Title: Protein content of untreated human 1BR3-hTERT fibroblasts (rows 1–254 of 7391)

1BR3-hTERT is a human skin fibroblast line immortalized with telomerase. These are the unmodified parental cells, grown in standard serum-containing medium without irradiation. They served as the reference line for a study of how the chromatin remodelling subunit PBRM1 supports the DNA damage checkpoint.

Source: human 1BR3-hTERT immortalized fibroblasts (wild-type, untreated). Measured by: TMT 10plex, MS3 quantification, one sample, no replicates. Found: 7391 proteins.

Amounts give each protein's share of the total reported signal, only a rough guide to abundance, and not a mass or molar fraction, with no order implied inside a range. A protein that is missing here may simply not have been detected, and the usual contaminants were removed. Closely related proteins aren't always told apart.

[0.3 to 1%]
symbol	accession	name
AHNAK	Q09666	Neuroblast differentiation-associated protein AHNAK
EEF2	P13639	Elongation factor 2
FLNA	P21333	Filamin-A
MYH9	P35579	Myosin-9
PLEC	Q15149	Plectin
PRKDC	P78527	DNA-dependent protein kinase catalytic subunit
VIM	P08670	Vimentin

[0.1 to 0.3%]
gene	accession	protein_name
ACLY	P53396	ATP-citrate synthase
ACTB	P60709	Actin, cytoplasmic 1
ACTN1	P12814	Alpha-actinin-1
ACTN4	O43707	Alpha-actinin-4
AHNAK2	Q8IVF2	Protein AHNAK2
AKAP12	Q02952	A-kinase anchor protein 12
ANXA2	P07355	Annexin A2
CAD	P27708	Multifunctional protein CAD
CALR	P27797	Calreticulin
CCT2	P78371	T-complex protein 1 subunit beta
CCT5	P48643	T-complex protein 1 subunit epsilon
CHD4	Q14839	Chromodomain-helicase-DNA-binding protein 4
CKAP5	Q14008	Cytoskeleton-associated protein 5
CLTC	Q00610	Clathrin heavy chain 1
COL12A1	Q99715	Collagen alpha-1(XII) chain
COL1A1	P02452	Collagen alpha-1(I) chain
COL1A2	P08123	Collagen alpha-2(I) chain
COL6A3	P12111	Collagen alpha-3(VI) chain
DDX21	Q9NR30	Nucleolar RNA helicase 2
DHX9	Q08211	ATP-dependent RNA helicase A
DST	Q03001	Dystonin
DYNC1H1	Q14204	Cytoplasmic dynein 1 heavy chain 1
EEA1	Q15075	Early endosome antigen 1
EEF1A1	P68104	Elongation factor 1-alpha 1
EEF1G	P26641	Elongation factor 1-gamma
EIF3A	Q14152	Eukaryotic translation initiation factor 3 subunit A
ENO1	P06733	Alpha-enolase
EPRS1	P07814	Bifunctional glutamate/proline--tRNA ligase
FASN	P49327	Fatty acid synthase
FLNB	O75369	Filamin-B
FLNC	Q14315	Filamin-C
FN1	P02751	Fibronectin
GAPDH	P04406	Glyceraldehyde-3-phosphate dehydrogenase
GCN1	Q92616	Stalled ribosome sensor GCN1
GOLGB1	Q14789	Golgin subfamily B member 1
HDLBP	Q00341	Vigilin
HNRNPK	P61978	Heterogeneous nuclear ribonucleoprotein K
HNRNPM	P52272	Heterogeneous nuclear ribonucleoprotein M
HNRNPU	Q00839	Heterogeneous nuclear ribonucleoprotein U
HSP90AA1	P07900	Heat shock protein HSP 90-alpha
HSP90AB1	P08238	Heat shock protein HSP 90-beta
HSP90B1	P14625	Endoplasmin
HSPA4	P34932	Heat shock 70 kDa protein 4
HSPA5	P11021	Endoplasmic reticulum chaperone BiP
HSPA8	P11142	Heat shock cognate 71 kDa protein
HSPA9	P38646	Stress-70 protein, mitochondrial
HSPD1	P10809	60 kDa heat shock protein, mitochondrial
ILF3	Q12906	Interleukin enhancer-binding factor 3
IQGAP1	P46940	Ras GTPase-activating-like protein IQGAP1
KTN1	Q86UP2	Kinectin
LGALS1	P09382	Galectin-1
LMNA	P02545	Prelamin-A/C
LRPPRC	P42704	Leucine-rich PPR motif-containing protein, mitochondrial
MACF1	Q9UPN3	Microtubule-actin cross-linking factor 1, isoforms 1/2/3/4/5
MAP1B	P46821	Microtubule-associated protein 1B
MAP4	P27816	Microtubule-associated protein 4
MKI67	P46013	Proliferation marker protein Ki-67
MYBBP1A	Q9BQG0	Myb-binding protein 1A
MYOF	Q9NZM1	Myoferlin
NCL	P19338	Nucleolin
NPM1	P06748	Nucleophosmin
NUMA1	Q14980	Nuclear mitotic apparatus protein 1
P4HB	P07237	Protein disulfide-isomerase
PARP1	P09874	Poly [ADP-ribose] polymerase 1
PDIA4	P13667	Protein disulfide-isomerase A4
PKM	P14618	Pyruvate kinase PKM
PRPF8	Q6P2Q9	Pre-mRNA-processing-splicing factor 8
RRBP1	Q9P2E9	Ribosome-binding protein 1
SF3B1	O75533	Splicing factor 3B subunit 1
SF3B2	Q13435	Splicing factor 3B subunit 2
SMC2	O95347	Structural maintenance of chromosomes protein 2
SMC4	Q9NTJ3	Structural maintenance of chromosomes protein 4
SNRNP200	O75643	U5 small nuclear ribonucleoprotein 200 kDa helicase
SPTAN1	Q13813	Spectrin alpha chain, non-erythrocytic 1
SPTBN1	Q01082	Spectrin beta chain, non-erythrocytic 1
STIP1	P31948	Stress-induced-phosphoprotein 1
TCOF1	Q13428	Treacle protein
TLN1	Q9Y490	Talin-1
TPR	P12270	Nucleoprotein TPR
UTRN	P46939	Utrophin
VCL	P18206	Vinculin
VCP	P55072	Transitional endoplasmic reticulum ATPase
XRCC5	P13010	X-ray repair cross-complementing protein 5
XRCC6	P12956	X-ray repair cross-complementing protein 6

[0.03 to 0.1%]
symbol	protein_id	description
AARS1	P49588	Alanine--tRNA ligase, cytoplasmic
ACIN1	Q9UKV3	Apoptotic chromatin condensation inducer in the nucleus
ADAR	P55265	Double-stranded RNA-specific adenosine deaminase
ALDOA	P04075	Fructose-bisphosphate aldolase A
ANLN	Q9NQW6	Anillin
ANPEP	P15144	Aminopeptidase N
ANXA6	P08133	Annexin A6
ATP1A1	P05023	Sodium/potassium-transporting ATPase subunit alpha-1
ATP2A2	P16615	Sarcoplasmic/endoplasmic reticulum calcium ATPase 2
ATP5F1A	P25705	ATP synthase F(1) complex subunit alpha, mitochondrial
ATP5F1B	P06576	ATP synthase F(1) complex subunit beta, mitochondrial
CALD1	Q05682	Caldesmon
CALU	O43852	Calumenin
CAND1	Q86VP6	Cullin-associated NEDD8-dissociated protein 1
CANX	P27824	Calnexin
CAP1	Q01518	Adenylyl cyclase-associated protein 1
CCT3	P49368	T-complex protein 1 subunit gamma
CCT4	P50991	T-complex protein 1 subunit delta
CCT6A	P40227	T-complex protein 1 subunit zeta
CCT7	Q99832	T-complex protein 1 subunit eta
CCT8	P50990	T-complex protein 1 subunit theta
CKAP4	Q07065	Cytoskeleton-associated protein 4
COPA	P53621	Coatomer subunit alpha
COPB1	P53618	Coatomer subunit beta
CORO1C	Q9ULV4	Coronin-1C
CSDE1	O75534	Cold shock domain-containing protein E1
CSE1L	P55060	Exportin-2
DDX18	Q9NVP1	ATP-dependent RNA helicase DDX18
DDX46	Q7L014	Probable ATP-dependent RNA helicase DDX46
DDX5	P17844	Probable ATP-dependent RNA helicase DDX5
DHX15	O43143	ATP-dependent RNA helicase DHX15
DNAJC7	Q99615	DnaJ homolog subfamily C member 7
DNMT1	P26358	DNA (cytosine-5)-methyltransferase 1
DPYSL3	Q14195	Dihydropyrimidinase-related protein 3
EFTUD2	Q15029	116 kDa U5 small nuclear ribonucleoprotein component
EIF3L	Q9Y262	Eukaryotic translation initiation factor 3 subunit L
EIF4B	P23588	Eukaryotic translation initiation factor 4B
EIF4G1	Q04637	Eukaryotic translation initiation factor 4 gamma 1
EIF4G2	P78344	Eukaryotic translation initiation factor 4 gamma 2
EIF5B	O60841	Eukaryotic translation initiation factor 5B
EPB41L2	O43491	Band 4.1-like protein 2
ESYT1	Q9BSJ8	Extended synaptotagmin-1
FKBP10	Q96AY3	Peptidyl-prolyl cis-trans isomerase FKBP10
G3BP1	Q13283	Ras GTPase-activating protein-binding protein 1
GANAB	Q14697	Neutral alpha-glucosidase AB
GARS1	P41250	Glycine--tRNA ligase
GART	P22102	Trifunctional purine biosynthetic protein adenosine-3
GOLGA4	Q13439	Golgin subfamily A member 4
GPI	P06744	Glucose-6-phosphate isomerase
GSPT1	P15170	Eukaryotic peptide chain release factor GTP-binding subunit ERF3A
H1-5	P16401	Histone H1.5
H4C1	P62805	Histone H4
HK1	P19367	Hexokinase-1
HNRNPA2B1	P22626	Heterogeneous nuclear ribonucleoproteins A2/B1
HNRNPL	P14866	Heterogeneous nuclear ribonucleoprotein L
HNRNPR	O43390	Heterogeneous nuclear ribonucleoprotein R
HSPE1	P61604	10 kDa heat shock protein, mitochondrial
HSPH1	Q92598	Heat shock protein 105 kDa
HYOU1	Q9Y4L1	Hypoxia up-regulated protein 1
IARS1	P41252	Isoleucine--tRNA ligase, cytoplasmic
IGF2R	P11717	Cation-independent mannose-6-phosphate receptor
IMPDH2	P12268	Inosine-5'-monophosphate dehydrogenase 2
IPO5	O00410	Importin-5
IQGAP3	Q86VI3	Ras GTPase-activating-like protein IQGAP3
ITGB1	P05556	Integrin beta-1
KARS1	Q15046	Lysine--tRNA ligase
KHSRP	Q92945	Far upstream element-binding protein 2
KIF5B	P33176	Kinesin-1 heavy chain
KPNB1	Q14974	Importin subunit beta-1
LAMB1	P07942	Laminin subunit beta-1
LARS1	Q9P2J5	Leucine--tRNA ligase, cytoplasmic
LASP1	Q14847	LIM and SH3 domain protein 1
LDHA	P00338	L-lactate dehydrogenase A chain
LDHB	P07195	L-lactate dehydrogenase B chain
LIMA1	Q9UHB6	LIM domain and actin-binding protein 1
LMNB1	P20700	Lamin-B1
LMNB2	Q03252	Lamin-B2
LMO7	Q8WWI1	LIM domain only protein 7
LRP1	Q07954	Prolow-density lipoprotein receptor-related protein 1
LRRC59	Q96AG4	Leucine-rich repeat-containing protein 59
MAP1A	P78559	Microtubule-associated protein 1A
MARCKS	P29966	Myristoylated alanine-rich C-kinase substrate
MATR3	P43243	Matrin-3
MCM4	P33991	DNA replication licensing factor MCM4
MCM6	Q14566	DNA replication licensing factor MCM6
MDH2	P40926	Malate dehydrogenase, mitochondrial
MSH6	P52701	DNA mismatch repair protein Msh6
MSN	P26038	Moesin
MTHFD1	P11586	C-1-tetrahydrofolate synthase, cytoplasmic
MTREX	P42285	Exosome RNA helicase MTR4
NARS1	O43776	Asparagine--tRNA ligase, cytoplasmic
NASP	P49321	Nuclear autoantigenic sperm protein
NCAPD2	Q15021	Condensin complex subunit 1
NOLC1	Q14978	Nucleolar and coiled-body phosphoprotein 1
NONO	Q15233	Non-POU domain-containing octamer-binding protein
NOP2	P46087	28S rRNA (cytosine(4447)-C(5))-methyltransferase
NSUN2	Q08J23	RNA cytosine C(5)-methyltransferase NSUN2
NUDC	Q9Y266	Nuclear migration protein nudC
NUP153	P49790	Nuclear pore complex protein Nup153
NUP205	Q92621	Nuclear pore complex protein Nup205
NUP93	Q8N1F7	Nuclear pore complex protein Nup93
NUP98	P52948	Nuclear pore complex protein Nup98-Nup96
PA2G4	Q9UQ80	Proliferation-associated protein 2G4
PDCD11	Q14690	Protein RRP5 homolog
PDCD6IP	Q8WUM4	Programmed cell death 6-interacting protein
PDIA3	P30101	Protein disulfide-isomerase A3
PFKP	Q01813	ATP-dependent 6-phosphofructokinase, platelet type
PFN1	P07737	Profilin-1
PLS3	P13797	Plastin-3
PPIB	P23284	Peptidyl-prolyl cis-trans isomerase B
PRRC2C	Q9Y520	Protein PRRC2C
PSMC2	P35998	26S proteasome regulatory subunit 7
PSMD1	Q99460	26S proteasome non-ATPase regulatory subunit 1
PSMD2	Q13200	26S proteasome non-ATPase regulatory subunit 2
QARS1	P47897	Glutamine--tRNA ligase
RAD50	Q92878	DNA repair protein RAD50
RANBP2	P49792	E3 SUMO-protein ligase RanBP2
RARS1	P54136	Arginine--tRNA ligase, cytoplasmic
RPL3	P39023	Large ribosomal subunit protein uL3
RPL4	P36578	Large ribosomal subunit protein uL4
RPL5	P46777	Large ribosomal subunit protein uL18
RPL6	Q02878	Large ribosomal subunit protein eL6
RPL7	P18124	Large ribosomal subunit protein uL30
RPL7A	P62424	Large ribosomal subunit protein eL8
RPN1	P04843	Dolichyl-diphosphooligosaccharide--protein glycosyltransferase subunit 1
RPS10	P46783	Small ribosomal subunit protein eS10
RPS19	P39019	Small ribosomal subunit protein eS19
RPS2	P15880	Small ribosomal subunit protein uS5
RPS3	P23396	Small ribosomal subunit protein uS3
RPS3A	P61247	Small ribosomal subunit protein eS1
RPS9	P46781	Small ribosomal subunit protein uS4
RRP12	Q5JTH9	RRP12-like protein
RSL1D1	O76021	Ribosomal L1 domain-containing protein 1
SERBP1	Q8NC51	SERPINE1 mRNA-binding protein 1
SERPINH1	P50454	Serpin H1
SF3A1	Q15459	Splicing factor 3A subunit 1
SF3B3	Q15393	Splicing factor 3B subunit 3
SFPQ	P23246	Splicing factor, proline- and glutamine-rich
SMARCC1	Q92922	SWI/SNF complex subunit SMARCC1
SMC1A	Q14683	Structural maintenance of chromosomes protein 1A
SMC3	Q9UQE7	Structural maintenance of chromosomes protein 3
SND1	Q7KZF4	Staphylococcal nuclease domain-containing protein 1
SSB	P05455	Lupus La protein
SUPT16H	Q9Y5B9	FACT complex subunit SPT16
SYNCRIP	O60506	Heterogeneous nuclear ribonucleoprotein Q
TAGLN2	P37802	Transgelin-2
TARS1	P26639	Threonine--tRNA ligase 1, cytoplasmic
TCP1	P17987	T-complex protein 1 subunit alpha
TFRC	P02786	Transferrin receptor protein 1
TKT	P29401	Transketolase
TOP1	P11387	DNA topoisomerase 1
TOP2A	P11388	DNA topoisomerase 2-alpha
TPI1	P60174	Triosephosphate isomerase
TRIM28	Q13263	Transcription intermediary factor 1-beta
TUFM	P49411	Elongation factor Tu, mitochondrial
UACA	Q9BZF9	Uveal autoantigen with coiled-coil domains and ankyrin repeats
UBA1	P22314	Ubiquitin-like modifier-activating enzyme 1
UBR4	Q5T4S7	E3 ubiquitin-protein ligase UBR4
UGGT1	Q9NYU2	UDP-glucose:glycoprotein glucosyltransferase 1
VARS1	P26640	Valine--tRNA ligase
XPO1	O14980	Exportin-1
XRN2	Q9H0D6	5'-3' exoribonuclease 2
YARS1	P54577	Tyrosine--tRNA ligase, cytoplasmic

Large cytoskeletal and scaffold proteins lead the list, including AHNAK, plectin, vimentin, non-muscle myosin-9 and filamins. Type I and VI collagens and fibronectin rank high, as expected for fibroblasts that deposit extracellular matrix. Ki-67 ranks near the top, which fits actively dividing cells.